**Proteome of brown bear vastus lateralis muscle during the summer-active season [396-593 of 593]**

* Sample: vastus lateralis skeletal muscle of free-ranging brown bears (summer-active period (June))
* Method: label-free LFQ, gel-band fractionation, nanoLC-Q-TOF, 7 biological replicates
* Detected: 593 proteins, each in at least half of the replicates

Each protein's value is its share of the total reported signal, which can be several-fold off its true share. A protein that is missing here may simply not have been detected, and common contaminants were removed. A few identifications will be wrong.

* AHNAK Uncharacterized protein  33 ppm
* HNRNPK Uncharacterized protein  33 ppm
* PANDA_018506 Afamin  33 ppm
* LOC100466847 Proteasome subunit alpha type  33 ppm
* RMDN1 Uncharacterized protein  32 ppm
* PANDA_011189 T-complex protein 1 subunit beta  32 ppm
* PANDA_004079 EF-hand domain-containing protein  32 ppm
* PANDA_011372 Long-chain specific acyl-CoA dehydrogenase, mitochondrial  32 ppm
* PANDA_001932 Reticulon  32 ppm
* PANDA_014734 Malic enzyme  32 ppm
* MYBPC1 Uncharacterized protein  32 ppm, found in 6 of 7
* PANDA_022280 phytanoyl-CoA dioxygenase  31 ppm
* PANDA_022038 Ig mu chain C region  31 ppm
* PANDA_021884 Dehydrogenase/reductase SDR family member 6  31 ppm
* USMG5 ATP synthase membrane subunit k  30 ppm, found in 6 of 7
* CACNA2D1 Uncharacterized protein  30 ppm
* LOC100473868 Ferritin  30 ppm, found in 4 of 7
* PANDA_002868 Sepiapterin reductase  30 ppm
* PANDA_001953 Thy-1 membrane glycoprotein  30 ppm, found in 6 of 7
* PANDA_017769 ATP synthase F(0) complex subunit g, mitochondrial  30 ppm, found in 6 of 7
* PSME2 Uncharacterized protein  30 ppm
* PANDA_000670 Heterogeneous nuclear ribonucleoproteins A2/B1 from Ursus arctos  30 ppm
* PSMB3 Proteasome subunit beta type  30 ppm
* PANDA_007986 Proteasome subunit beta type  30 ppm
* PANDA_000703 Protein disulfide-isomerase  30 ppm
* PANDA_002861 T-complex protein 1 subunit eta  30 ppm
* PANDA_013817 Proteasome subunit beta type  30 ppm
* LOC100468191 ST13 Hsp70 interacting protein  29 ppm
* LOC100473203 Pregnancy zone protein-like  29 ppm
* SOD1 Superoxide dismutase  29 ppm, found in 5 of 7
* PANDA_013554 Myosin-16  29 ppm
* EEF1D Uncharacterized protein  28 ppm, found in 6 of 7
* PANDA_000453 Proteasome subunit alpha type  28 ppm
* LOC100476474 Proteasome activator complex subunit 1  28 ppm
* TGFBI Uncharacterized protein  28 ppm, found in 5 of 7
* GPX3 Glutathione peroxidase  28 ppm, found in 6 of 7
* PANDA_011751 Smoothelin like 1  28 ppm
* NDUFB7 Uncharacterized protein  28 ppm, found in 5 of 7
* CLYBL Uncharacterized protein  27 ppm
* APOOL Uncharacterized protein  27 ppm
* TXNL1 Uncharacterized protein  27 ppm
* PPP2CB Serine/threonine-protein phosphatase  27 ppm
* PANDA_016320 Coiled-coil-helix-coiled-coil-helix domain containing 3  27 ppm, found in 5 of 7
* PSMB5 Proteasome subunit beta type  26 ppm
* PANDA_003702 Aflatoxin B1 aldehyde reductase member 4-like  26 ppm
* G1LFM1 Carbonyl reductase (NADPH)  26 ppm, found in 6 of 7
* PANDA_011719 Retinaldehyde dehydrogenase 3  26 ppm
* PANDA_021688 Transaldolase  26 ppm
* ANXA7 Annexin  25 ppm
* PGAM4 Uncharacterized protein  25 ppm
* PANDA_007564 Inter-alpha-trypsin inhibitor heavy chain 4  25 ppm, found in 6 of 7
* PANDA_008209 Basement membrane-specific heparan sulfate proteoglycan core protein  25 ppm
* CCT4 T-complex protein 1 subunit delta  25 ppm
* CKB Uncharacterized protein  25 ppm, found in 6 of 7
* PANDA_002659 Ubiquinone biosynthesis monooxygenase COQ6, mitochondrial  25 ppm
* PANDA_016788 Ceruloplasmin  25 ppm, found in 6 of 7
* PSMB2 Proteasome subunit beta type  24 ppm
* CAMK2A Uncharacterized protein  24 ppm
* PANDA_020850 Annexin  24 ppm
* MTX2 Uncharacterized protein  24 ppm
* PANDA_014338 Tubulin beta 4B class IVb  24 ppm
* EIF4H Uncharacterized protein  24 ppm
* PANDA_003418 Glutamate dehydrogenase  24 ppm
* PANDA_005634 Tyrosine 3-monooxygenase/tryptophan 5-monooxygenase activation protein beta  24 ppm, found in 5 of 7
* CORO6 Coronin  24 ppm, found in 6 of 7
* PANDA_000501 Trimeric intracellular cation channel type A  23 ppm
* PANDA_004086 Coenzyme Q10A  23 ppm, found in 6 of 7
* PANDA_004070 small monomeric GTPase  23 ppm
* FN1 Uncharacterized protein  23 ppm
* HSPB7 Uncharacterized protein  23 ppm, found in 6 of 7
* PANDA_018338 small monomeric GTPase  23 ppm, found in 6 of 7
* PANDA_010820 5-nucleotidase  23 ppm, found in 6 of 7
* PANDA_004532 Centrosomal protein 250  22 ppm, found in 5 of 7
* PANDA_004958 Voltage-dependent L-type calcium channel subunit beta-1  22 ppm
* PANDA_010008 T-complex protein 1 subunit theta  22 ppm
* PANDA_009281 Elongation factor 1-beta  22 ppm
* LOC100474209 Amine oxidase  22 ppm
* PANDA_017367 MICOS complex subunit  22 ppm, found in 5 of 7
* RPS2 Ribosomal protein S2  22 ppm
* PANDA_016694 T-complex protein 1 subunit gamma  22 ppm
* PANDA_002622 Complement component C9  22 ppm
* PANDA_014880 T-complex protein 1 subunit alpha  22 ppm
* VAPA Uncharacterized protein  22 ppm, found in 5 of 7
* ANKRD2 Uncharacterized protein  21 ppm
* BAG3 Uncharacterized protein  21 ppm
* PANDA_001716 Small ribosomal subunit protein eS1  21 ppm
* A1BG Uncharacterized protein  21 ppm, found in 4 of 7
* RPS5 Ribosomal protein S5  21 ppm, found in 6 of 7
* NID1 Uncharacterized protein  21 ppm
* GCDH Uncharacterized protein  21 ppm
* PANDA_002353 Clusterin  21 ppm
* SYNPO Uncharacterized protein  21 ppm
* PANDA_015888 DNA damage-binding protein 1  21 ppm
* LOC100473554 Glutathione S-transferase kappa 1  21 ppm
* PANDA_008433 Dual specificity protein phosphatase  20 ppm
* G1LCA5 Uncharacterized protein  20 ppm, found in 6 of 7
* PANDA_001626 Myopalladin  20 ppm
* PANDA_002088 4-trimethylaminobutyraldehyde dehydrogenase  20 ppm
* PANDA_004368 Cytosol aminopeptidase  20 ppm
* PANDA_018048 Muscle-restricted coiled-coil protein  20 ppm, found in 6 of 7
* HIBCH Uncharacterized protein  20 ppm
* PANDA_007559 transketolase  20 ppm, found in 6 of 7
* FSCN1 Uncharacterized protein  20 ppm, found in 5 of 7
* BSG Uncharacterized protein  19 ppm
* OBSCN Uncharacterized protein  19 ppm
* LTA4H Leukotriene A(4) hydrolase  19 ppm
* PANDA_002362 Dihydropyrimidinase-related protein 2  19 ppm
* RPS4X 40S ribosomal protein S4  18 ppm, found in 6 of 7
* COQ5 Uncharacterized protein  18 ppm, found in 5 of 7
* PANDA_015213 cAMP-dependent protein kinase type I-alpha regulatory subunit  18 ppm, found in 6 of 7
* GPT Glutamic-pyruvate transaminase from Ursus arctos  18 ppm
* LOC100479177 TGS domain-containing protein  18 ppm
* ND1 NADH-ubiquinone oxidoreductase chain 1 from Ursus arctos  17 ppm, found in 6 of 7
* HSPA2 Uncharacterized protein  17 ppm, found in 5 of 7
* PGM5 Uncharacterized protein  17 ppm, found in 6 of 7
* ECH1 Uncharacterized protein  17 ppm, found in 5 of 7
* L2HGDH Uncharacterized protein  16 ppm
* GLOD4 Uncharacterized protein  16 ppm
* PANDA_013581 Enoyl-CoA delta isomerase 2  16 ppm, found in 6 of 7
* PANDA_021388 Nucleosome assembly protein 1 like 4  16 ppm
* LRPPRC Uncharacterized protein  16 ppm
* PANDA_003875 Succinate-semialdehyde dehydrogenase  15 ppm
* PANDA_006635 3-oxoacyl-[acyl-carrier-protein] reductase  15 ppm, found in 6 of 7
* LOC100478178 Chaperonin containing TCP1 subunit 6A  15 ppm
* PANDA_011753 Serpin family G member 1  15 ppm, found in 5 of 7
* LOC100465510 Ribose-phosphate pyrophosphokinase 1  15 ppm, found in 5 of 7
* PANDA_006922 Nucleolar protein 3  15 ppm
* PANDA_010590 Protein kinase C and casein kinase substrate in neurons 3  15 ppm, found in 6 of 7
* PANDA_016237 Phosphoglycolate phosphatase  15 ppm, found in 5 of 7
* TMEM109 Uncharacterized protein  15 ppm, found in 6 of 7
* PANDA_012048 Importin subunit alpha  15 ppm, found in 6 of 7
* PANDA_004561 UV excision repair protein RAD23  15 ppm
* LOC100463673 NADH dehydrogenase [ubiquinone] 1 beta subcomplex subunit 8, mitochondrial  14 ppm, found in 5 of 7
* CD36 Uncharacterized protein  14 ppm, found in 5 of 7
* PANDA_007067 Ankyrin-1  14 ppm, found in 5 of 7
* PANDA_009191 Calcium uniporter protein  14 ppm
* PANDA_004988 Karyopherin subunit beta 1  14 ppm
* PANDA_006473 Serpin family F member 2  14 ppm, found in 6 of 7
* USP5 Uncharacterized protein  13 ppm, found in 6 of 7
* UCHL3 Ubiquitin carboxyl-terminal hydrolase  13 ppm, found in 4 of 7
* PANDA_003323 Serpin H1  13 ppm, found in 5 of 7
* PANDA_012087 Mannose-6-phosphate isomerase  13 ppm, found in 6 of 7
* FBN1 Uncharacterized protein  13 ppm, found in 4 of 7
* PANDA_001035 Calpain-3  13 ppm, found in 5 of 7
* PANDA_009471 Plasminogen  13 ppm, found in 6 of 7
* ND5 NADH-ubiquinone oxidoreductase chain 5 from Ursus arctos  13 ppm
* ANXA3 Annexin  13 ppm, found in 4 of 7
* PSMB1 Proteasome subunit beta type  13 ppm, found in 6 of 7
* PANDA_017625 Lon protease homolog  12 ppm
* PANDA_010673 Beta-2-glycoprotein 1  12 ppm, found in 4 of 7
* PANDA_006131 Cadherin domain-containing protein  12 ppm, found in 5 of 7
* CCT5 Uncharacterized protein  12 ppm
* DPP3 Uncharacterized protein  12 ppm
* RYR1 Uncharacterized protein  12 ppm, found in 6 of 7
* PANDA_010027 Calnexin  12 ppm, found in 5 of 7
* PSMD14 Uncharacterized protein  12 ppm, found in 5 of 7
* PANDA_010598 26S proteasome regulatory subunit 6A  12 ppm, found in 5 of 7
* PANDA_011655 Ubiquitin carboxyl-terminal hydrolase  12 ppm, found in 5 of 7
* PANDA_007201 Endonuclease/exonuclease/phosphatase family domain-containing protein 1  12 ppm, found in 6 of 7
* IARS2 Uncharacterized protein  11 ppm, found in 6 of 7
* RTCB Uncharacterized protein  11 ppm, found in 5 of 7
* GARS Glycine--tRNA ligase  11 ppm
* PANDA_000158 26S proteasome non-ATPase regulatory subunit 11  11 ppm, found in 5 of 7
* PANDA_016328 Large ribosomal subunit protein uL30  11 ppm, found in 4 of 7
* GPD2 Glycerol-3-phosphate dehydrogenase  11 ppm
* OPA1 Uncharacterized protein  11 ppm, found in 4 of 7
* PANDA_014033 Collagen type IV alpha 1 chain  11 ppm, found in 5 of 7
* PANDA_012313 Synaptotagmin binding cytoplasmic RNA interacting protein  10 ppm, found in 6 of 7
* UQCRQ Cytochrome b-c1 complex subunit 8  10 ppm, found in 4 of 7
* PANDA_015625 Nucleoside diphosphate kinase  10 ppm, found in 4 of 7
* LOC100482523 Haptoglobin  10 ppm, found in 4 of 7
* CAB39 Uncharacterized protein  10 ppm, found in 5 of 7
* PSMD13 Uncharacterized protein  9.9 ppm, found in 6 of 7
* LOC100480240 RAP1B, member of RAS onco family  9.9 ppm, found in 5 of 7
* PANDA_004844 Peroxiredoxin-5  9.8 ppm, found in 4 of 7
* PANDA_008095 Leucine rich repeat containing 47  9.5 ppm, found in 4 of 7
* PANDA_006286 Histidine rich calcium binding protein  9.3 ppm, found in 6 of 7
* PANDA_020152 Serine beta-lactamase-like protein LACTB, mitochondrial  9.2 ppm, found in 5 of 7
* PANDA_012492 Clathrin heavy chain  9 ppm, found in 6 of 7
* PANDA_003745 26S proteasome non-ATPase regulatory subunit 2  8.7 ppm, found in 4 of 7
* MYH9 Uncharacterized protein  8.7 ppm, found in 6 of 7
* SCOT SCOT protein  8.6 ppm, found in 5 of 7
* UNC45B Uncharacterized protein  8.5 ppm, found in 6 of 7
* PANDA_013782 Leiomodin-3  8.3 ppm, found in 4 of 7
* PANDA_007910 NADH dehydrogenase [ubiquinone] 1 alpha subcomplex subunit 12  8.2 ppm, found in 4 of 7
* PANDA_019227 Biglycan  8 ppm, found in 4 of 7
* PANDA_007641 NADH dehydrogenase [ubiquinone] 1 alpha subcomplex subunit 5  8 ppm, found in 4 of 7
* ARL6IP5 Uncharacterized protein  7.9 ppm, found in 6 of 7
* PANDA_012400 1-alkyl-2-acetylglycerophosphocholine esterase  7.5 ppm, found in 4 of 7
* PANDA_016586 Importin subunit alpha  7 ppm, found in 6 of 7
* PSMD1 Uncharacterized protein  5.9 ppm, found in 5 of 7
* PANDA_006743 Alpha-1-syntrophin  5.4 ppm, found in 4 of 7
* DNM1L Uncharacterized protein  5.3 ppm, found in 5 of 7
* PANDA_001323 RNA helicase  4.9 ppm, found in 6 of 7
* PANDA_016034 Maleylacetoacetate isomerase  4.6 ppm, found in 4 of 7
* FERMT2 Uncharacterized protein  4.3 ppm, found in 4 of 7
* IPO7 Uncharacterized protein  4.2 ppm, found in 5 of 7
* PANDA_012963 26S proteasome regulatory subunit 6B  3.5 ppm, found in 4 of 7